Pyrococcus furiosus PF1954 hypothetical protein PF1954 [AAL82078.1]

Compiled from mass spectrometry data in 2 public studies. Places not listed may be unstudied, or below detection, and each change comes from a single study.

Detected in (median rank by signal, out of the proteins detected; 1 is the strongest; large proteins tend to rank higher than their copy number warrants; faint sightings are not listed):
- cultured cells	rank 430 of 780 (2 studies, 380 to 490)

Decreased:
- severe heat shock (1 h) vs control — Pyrococcus furiosus DSM 3638 cells — 1.9× (n=2)
- severe heat shock (2 h) vs control — Pyrococcus furiosus DSM 3638 cells — 1.9× (n=2)
- severe heat shock (3 h) vs control — Pyrococcus furiosus DSM 3638 cells — 2× (n=2)